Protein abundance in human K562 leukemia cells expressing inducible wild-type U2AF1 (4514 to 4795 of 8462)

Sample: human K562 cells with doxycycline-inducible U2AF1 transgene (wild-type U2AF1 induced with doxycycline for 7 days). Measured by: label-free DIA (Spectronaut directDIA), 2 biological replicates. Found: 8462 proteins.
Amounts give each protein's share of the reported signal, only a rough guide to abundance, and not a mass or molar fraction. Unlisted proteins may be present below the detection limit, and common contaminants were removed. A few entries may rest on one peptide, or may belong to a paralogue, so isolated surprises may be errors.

gene name	protein	abundance (ppm)	found in
LEPROT	Leptin receptor gene-related protein	24	2/2
RALBP1	RalA-binding protein 1	24	2/2
PIAS1	E3 SUMO-protein ligase PIAS1	24	2/2
CERS2	Ceramide synthase 2	24	2/2
INPP5B	Type II inositol 1,4,5-trisphosphate 5-phosphatase	24	2/2
TMEM9	Proton-transporting V-type ATPase complex assembly regulator TMEM9	24	2/2
PIBF1	Progesterone-induced-blocking factor 1	24	2/2
MSRB2	Methionine-R-sulfoxide reductase B2, mitochondrial	24	2/2
GOLGB1	Golgin subfamily B member 1	24	2/2
MIA2	Melanoma inhibitory activity protein 2	24	2/2
HMG20A	High mobility group protein 20A	24	2/2
ZNF689	Zinc finger protein 689	24	2/2
CENPV	Centromere protein V	24	2/2
RNGTT	mRNA-capping enzyme	24	2/2
MTMR6	Phosphatidylinositol-3,5-bisphosphate 3-phosphatase MTMR6	24	2/2
SMAD3	Mothers against decapentaplegic homolog 3	24	2/2
SRGAP2	SLIT-ROBO Rho GTPase-activating protein 2	24	2/2
STXBP1	Syntaxin-binding protein 1	24	2/2
EP400	E1A-binding protein p400	24	2/2
KAT8	Histone acetyltransferase KAT8	24	2/2
TBL1X	F-box-like/WD repeat-containing protein TBL1X	24	2/2
GOLGA7	Golgin subfamily A member 7	24	2/2
HSPG2	Basement membrane-specific heparan sulfate proteoglycan core protein	24	2/2
DAB2	Disabled homolog 2	24	2/2
AGAP3	Arf-GAP with GTPase, ANK repeat and PH domain-containing protein 3	24	2/2
PTPN2	Tyrosine-protein phosphatase non-receptor type 2	24	2/2
NSMAF	Protein FAN	24	2/2
BRCA1	Breast cancer type 1 susceptibility protein	24	2/2
SATB2	DNA-binding protein SATB2	24	2/2
BRAF	Serine/threonine-protein kinase B-raf	24	2/2
PLCG2	1-phosphatidylinositol 4,5-bisphosphate phosphodiesterase gamma-2	24	2/2
ELMOD2	ELMO domain-containing protein 2	24	2/2
NPC1	NPC intracellular cholesterol transporter 1	24	2/2
RAD51	DNA repair protein RAD51 homolog 1	24	2/2
ITPR3	Inositol 1,4,5-trisphosphate-gated calcium channel ITPR3	24	2/2
NFYB	Nuclear transcription factor Y subunit beta	24	2/2
ORC6	Origin recognition complex subunit 6	24	2/2
RICTOR	Rapamycin-insensitive companion of mTOR	24	2/2
CHEK2	Serine/threonine-protein kinase Chk2	24	2/2
RIOK2	Serine/threonine-protein kinase RIO2	24	2/2
USP25	Ubiquitin carboxyl-terminal hydrolase 25	24	2/2
TAOK2	Serine/threonine-protein kinase TAO2	24	2/2
CCDC93	Coiled-coil domain-containing protein 93	24	2/2
STK38L	Serine/threonine-protein kinase 38-like	24	2/2
NFKBIE	NF-kappa-B inhibitor epsilon	24	2/2
LRCH3	DISP complex protein LRCH3	24	2/2
SIKE1	Suppressor of IKBKE 1	24	2/2
PTTG1	Securin	24	2/2
SCRN2	Secernin-2	24	2/2
GPATCH1	G patch domain-containing protein 1	24	2/2
TMEM35B	Transmembrane protein 35B	24	2/2
COG3	Conserved oligomeric Golgi complex subunit 3	24	2/2
MED12	Mediator of RNA polymerase II transcription subunit 12	24	2/2
NOMO1	BOS complex subunit NOMO1	24	2/2
RBMS1	RNA-binding motif, single-stranded-interacting protein 1	24	2/2
SMG5	Nonsense-mediated mRNA decay factor SMG5	24	2/2
SOAT1	Sterol O-acyltransferase 1	24	2/2
CDK5RAP1	Mitochondrial tRNA methylthiotransferase CDK5RAP1	24	2/2
STX10	Syntaxin-10	24	2/2
CDC26	Anaphase-promoting complex subunit CDC26	24	2/2
STEAP3	Metalloreductase STEAP3	24	2/2
HYCC1	Hyccin	24	2/2
WDR62	WD repeat-containing protein 62	24	2/2
FERMT2	Fermitin family homolog 2	24	2/2
TSEN34	tRNA-splicing endonuclease subunit Sen34	24	2/2
TRAPPC11	Trafficking protein particle complex subunit 11	24	2/2
ZMIZ1	Zinc finger MIZ domain-containing protein 1	24	2/2
STX5	Syntaxin-5	24	2/2
PTGFRN	Prostaglandin F2 receptor negative regulator	24	2/2
MTFR1	Mitochondrial fission regulator 1	24	2/2
GPR89A/GPR89B	Golgi pH regulator A	24	2/2
FLYWCH2	FLYWCH family member 2	24	2/2
TAF8	Transcription initiation factor TFIID subunit 8	24	2/2
UBAC2	Ubiquitin-associated domain-containing protein 2	24	2/2
LRIF1	Ligand-dependent nuclear receptor-interacting factor 1	24	2/2
GTF2H5	General transcription factor IIH subunit 5	24	2/2
NMU	Neuromedin-U	24	2/2
TPD52	Tumor protein D52	24	2/2
GPN3	GPN-loop GTPase 3	23	2/2
ZFAND1	AN1-type zinc finger protein 1	23	2/2
PLSCR3	Phospholipid scramblase 3	23	2/2
MED29	Mediator of RNA polymerase II transcription subunit 29	23	2/2
MLST8	Target of rapamycin complex subunit LST8	23	2/2
ACOT8	Acyl-coenzyme A thioesterase 8	23	2/2
ARL1	ADP-ribosylation factor-like protein 1	23	2/2
MICALL1	MICAL-like protein 1	23	2/2
ACTMAP	Actin maturation protease	23	2/2
BCS1L	Mitochondrial chaperone BCS1	23	2/2
POGLUT3	Protein O-glucosyltransferase 3	23	2/2
SLC38A10	Solute carrier family 38 member 10	23	2/2
EXOC6	Exocyst complex component 6	23	2/2
GGA1	ADP-ribosylation factor-binding protein GGA1	23	2/2
ALAS2	5-aminolevulinate synthase, erythroid-specific, mitochondrial	23	2/2
DIAPH3	Protein diaphanous homolog 3	23	2/2
FAM50A	Protein FAM50A	23	2/2
MIS18A	Protein Mis18-alpha	23	2/2
HSPA6	Heat shock 70 kDa protein 6	23	2/2
KDM4B	Lysine-specific demethylase 4B	23	2/2
TLK2	Serine/threonine-protein kinase tousled-like 2	23	2/2
CC2D1B	Coiled-coil and C2 domain-containing protein 1B	23	2/2
MAP3K7	Mitogen-activated protein kinase kinase kinase 7	23	2/2
FNBP1	Formin-binding protein 1	23	2/2
PCGF2	Polycomb group RING finger protein 2	23	2/2
PSRC1	Proline/serine-rich coiled-coil protein 1	23	2/2
PYGM	Glycogen phosphorylase, muscle form	23	2/2
NHSL3	NHS-like protein 3	23	2/2
KCNH2	Voltage-gated inwardly rectifying potassium channel KCNH2	23	2/2
MED8	Mediator of RNA polymerase II transcription subunit 8	23	2/2
ARL4A	ADP-ribosylation factor-like protein 4A	23	2/2
GDPGP1	GDP-D-glucose phosphorylase 1	23	2/2
CCDC117	Coiled-coil domain-containing protein 117	23	2/2
IMMP2L	Mitochondrial inner membrane protease subunit 2	23	2/2
PPP6R2	Serine/threonine-protein phosphatase 6 regulatory subunit 2	23	2/2
PRR9	Proline-rich protein 9	23	2/2
MRPL51	Large ribosomal subunit protein mL51	23	2/2
SPNS1	Protein spinster homolog 1	23	2/2
PKP2	Plakophilin-2	23	2/2
FMR1	Fragile X messenger ribonucleoprotein 1	23	2/2
BRPF1	Peregrin	23	2/2
TRPC4/TRPC5	Short transient receptor potential channel 4	23	2/2
ATG16L1	Autophagy-related protein 16-1	23	2/2
ITGA2B	Integrin alpha-IIb	23	1/2
APPL1	DCC-interacting protein 13-alpha	23	2/2
TRUB1	Pseudouridylate synthase TRUB1	23	2/2
SMG8	Nonsense-mediated mRNA decay factor SMG8	23	2/2
STIL	SCL-interrupting locus protein	23	2/2
CHKA	Choline kinase alpha	23	2/2
YTHDF1	YTH domain-containing family protein 1	23	2/2
TSEN2	tRNA-splicing endonuclease subunit Sen2	23	2/2
LBH	Protein LBH	23	2/2
ARMT1	Damage-control phosphatase ARMT1	23	2/2
TLK1	Serine/threonine-protein kinase tousled-like 1	23	2/2
DNAJB12	DnaJ homolog subfamily B member 12	23	2/2
AUH	Methylglutaconyl-CoA hydratase, mitochondrial	23	2/2
PRORP	Mitochondrial ribonuclease P catalytic subunit	23	2/2
SFT2D3	Vesicle transport protein SFT2C	23	2/2
COX15	Heme A synthase COX15	23	2/2
MACO1	Macoilin	23	2/2
DCAF16	DDB1- and CUL4-associated factor 16	23	2/2
SETD1A	Histone-lysine N-methyltransferase SETD1A	23	2/2
SAP30	Histone deacetylase complex subunit SAP30	23	2/2
PCNT	Pericentrin	23	2/2
ITSN1	Intersectin-1	23	2/2
GNG12	Guanine nucleotide-binding protein G(I)/G(S)/G(O) subunit gamma-12	23	2/2
CDCA2	Cell division cycle-associated protein 2	23	2/2
LAPTM4B	Lysosomal-associated transmembrane protein 4B	23	2/2
ATF2	Cyclic AMP-dependent transcription factor ATF-2	23	2/2
NAV1	Neuron navigator 1	23	2/2
DAPK3	Death-associated protein kinase 3	23	2/2
PCCA	Propionyl-CoA carboxylase alpha chain, mitochondrial	23	2/2
PIAS2	E3 SUMO-protein ligase PIAS2	23	2/2
COQ3	Ubiquinone biosynthesis O-methyltransferase, mitochondrial	23	2/2
RCE1	CAAX prenyl protease 2	23	2/2
R3HDM4	R3H domain-containing protein 4	23	2/2
SP1	Transcription factor Sp1	23	2/2
TATDN3	Deoxyribonuclease TATDN3	23	2/2
CHD8	Chromodomain-helicase-DNA-binding protein 8	23	2/2
NEPRO	Nucleolus and neural progenitor protein	23	2/2
FAM133B	Protein FAM133B	23	2/2
TPRN	Taperin	23	2/2
WIPF2	WAS/WASL-interacting protein family member 2	23	2/2
C19orf47	Uncharacterized protein C19orf47	23	2/2
HOXB9	Homeobox protein Hox-B9	23	2/2
ERLEC1	Endoplasmic reticulum lectin 1	23	2/2
RFX1	MHC class II regulatory factor RFX1	23	2/2
RCN2	Reticulocalbin-2	23	2/2
LGALS8	Galectin-8	23	2/2
OGFOD2	2-oxoglutarate and iron-dependent oxygenase domain-containing protein 2	23	2/2
POLR3B	DNA-directed RNA polymerase III subunit RPC2	22	2/2
PTCD2	Pentatricopeptide repeat-containing protein 2, mitochondrial	22	2/2
SLC6A6	Sodium- and chloride-dependent taurine transporter	22	2/2
RPGRIP1	X-linked retinitis pigmentosa GTPase regulator-interacting protein 1	22	2/2
CCDC88A	Girdin	22	2/2
SUDS3	Sin3 histone deacetylase corepressor complex component SDS3	22	2/2
AFF4	AF4/FMR2 family member 4	22	2/2
UQCC3	Ubiquinol-cytochrome-c reductase complex assembly factor 3	22	2/2
MLLT1	Protein ENL	22	2/2
USF1	Upstream stimulatory factor 1	22	2/2
CEP135	Centrosomal protein of 135 kDa	22	2/2
PARP2	Poly [ADP-ribose] polymerase 2	22	2/2
TLR9	Toll-like receptor 9	22	2/2
PEX1	Peroxisomal ATPase PEX1	22	2/2
TOR3A	Torsin-3A	22	2/2
FADS1	Acyl-CoA (8-3)-desaturase	22	2/2
SMARCAL1	SWI/SNF-related matrix-associated actin-dependent regulator of chromatin subfamily A-like protein 1	22	2/2
RABIF	Guanine nucleotide exchange factor MSS4	22	2/2
MCFD2	Multiple coagulation factor deficiency protein 2	22	2/2
MGA	MAX gene-associated protein	22	2/2
AMOTL1	Angiomotin-like protein 1	22	2/2
KMT2A	Histone-lysine N-methyltransferase 2A	22	2/2
DDX31	ATP-dependent DNA helicase DDX31	22	2/2
UBXN6	UBX domain-containing protein 6	22	2/2
TOM1	Target of Myb1 membrane trafficking protein	22	2/2
LONP2	Lon protease homolog 2, peroxisomal	22	2/2
PCBD2	Pterin-4-alpha-carbinolamine dehydratase 2	22	2/2
BAZ1A	Bromodomain adjacent to zinc finger domain protein 1A	22	2/2
UXT	Protein UXT	22	2/2
NOL12	Nucleolar protein 12	22	2/2
PIGK	GPI-anchor transamidase	22	2/2
STX8	Syntaxin-8	22	2/2
TDRD7	Tudor domain-containing protein 7	22	2/2
KIF13A	Kinesin-like protein KIF13A	22	2/2
HAUS8	HAUS augmin-like complex subunit 8	22	2/2
CFL2	Cofilin-2	22	2/2
CEP57L1	Centrosomal protein CEP57L1	22	2/2
AGRN	Agrin	22	2/2
USP20	Ubiquitin carboxyl-terminal hydrolase 20	22	2/2
NEURL4	Neuralized-like protein 4	22	2/2
ARHGAP45	Rho GTPase-activating protein 45	22	2/2
NXT2	NTF2-related export protein 2	22	2/2
TP53BP2	Apoptosis-stimulating of p53 protein 2	22	2/2
COQ6	Ubiquinone biosynthesis monooxygenase COQ6, mitochondrial	22	2/2
RAB32	Ras-related protein Rab-32	22	2/2
NMT2	Glycylpeptide N-tetradecanoyltransferase 2	22	2/2
CEP85	Centrosomal protein of 85 kDa	22	2/2
CTRB1/CTRB2	Chymotrypsinogen B	22	2/2
DMAC1	Distal membrane-arm assembly complex protein 1	22	2/2
HNRNPA1L3	Heterogeneous nuclear ribonucleoprotein A1-like 3	22	2/2
DYNLT1	Dynein light chain Tctex-type 1	22	2/2
F13A1	Coagulation factor XIII A chain	22	2/2
CNIH4	Protein cornichon homolog 4	22	2/2
MUC4	Mucin-4	22	2/2
MED22	Mediator of RNA polymerase II transcription subunit 22	22	2/2
MED27	Mediator of RNA polymerase II transcription subunit 27	22	2/2
ACBD5	Acyl-CoA-binding domain-containing protein 5	22	2/2
CT47A1	Cancer/testis antigen 47A	22	2/2
GCFC2	Intron Large complex component GCFC2	22	2/2
RPRD1A	Regulation of nuclear pre-mRNA domain-containing protein 1A	22	2/2
GATC	Glutamyl-tRNA(Gln) amidotransferase subunit C, mitochondrial	22	2/2
MON1B	Vacuolar fusion protein MON1 homolog B	22	2/2
TPRKB	EKC/KEOPS complex subunit TPRKB	22	2/2
MOSPD2	Motile sperm domain-containing protein 2	22	2/2
CCNC	Cyclin-C	22	2/2
ADCY7	Adenylate cyclase type 7	22	2/2
ZKSCAN8	Zinc finger protein with KRAB and SCAN domains 8	22	2/2
MOCS2	Molybdopterin synthase sulfur carrier subunit	22	2/2
VMP1	Vacuole membrane protein 1	22	2/2
SWAP70	Switch-associated protein 70	22	2/2
PRR11	Proline-rich protein 11	22	2/2
SNTB2	Beta-2-syntrophin	22	2/2
COMMD5	COMM domain-containing protein 5	22	2/2
SMIM1	Small integral membrane protein 1	22	2/2
DOK3	Docking protein 3	22	2/2
CSNK1E	Casein kinase I isoform epsilon	22	2/2
GATA2	Endothelial transcription factor GATA-2	22	2/2
TSPAN13	Tetraspanin-13	22	2/2
MIER1	Mesoderm induction early response protein 1	22	2/2
FAM241B	Protein FAM241B	22	2/2
GPCPD1	Glycerophosphocholine phosphodiesterase GPCPD1	22	2/2
ARL8A	ADP-ribosylation factor-like protein 8A	22	2/2
BLOC1S1	Biogenesis of lysosome-related organelles complex 1 subunit 1	22	2/2
RHPN2	Rhophilin-2	22	2/2
NFATC2	Nuclear factor of activated T-cells, cytoplasmic 2	22	2/2
BIRC5	Baculoviral IAP repeat-containing protein 5	22	2/2
YIF1A	Protein YIF1A	22	2/2
RASA1	Ras GTPase-activating protein 1	21	2/2
FDX2	Ferredoxin-2, mitochondrial	21	2/2
NR2C2AP	Nuclear receptor 2C2-associated protein	21	2/2
SMTN	Smoothelin	21	2/2
NF1	Neurofibromin	21	2/2
PPCDC	Phosphopantothenoylcysteine decarboxylase	21	2/2
TOPORS	E3 ubiquitin-protein ligase Topors	21	2/2
MEF2C	Myocyte-specific enhancer factor 2C	21	2/2
LRRC8C	Volume-regulated anion channel subunit LRRC8C	21	2/2
PHLDB1	Pleckstrin homology-like domain family B member 1	21	2/2
ZNF451	E3 SUMO-protein ligase ZNF451	21	2/2
SORBS1	Sorbin and SH3 domain-containing protein 1	21	2/2
INTS12	Integrator complex subunit 12	21	2/2
HSP90AA5P	Putative heat shock protein HSP 90-alpha A5	21	2/2
DSN1	Kinetochore-associated protein DSN1 homolog	21	2/2
RP9	Retinitis pigmentosa 9 protein	21	2/2
ACP2	Lysosomal acid phosphatase	21	2/2
MTFMT	Methionyl-tRNA formyltransferase, mitochondrial	21	2/2
CARD11	Caspase recruitment domain-containing protein 11	21	2/2
CLEC4F	C-type lectin domain family 4 member F	21	2/2
ATP7A	Copper-transporting ATPase 1	21	2/2
MICALL2	MICAL-like protein 2	21	2/2
REEP4	Receptor expression-enhancing protein 4	21	2/2
CCDC90B	Coiled-coil domain-containing protein 90B, mitochondrial	21	2/2
MIB1	E3 ubiquitin-protein ligase MIB1	21	2/2
MTIF3	Translation initiation factor IF-3, mitochondrial	21	2/2
LANCL3	LanC-like protein 3	21	2/2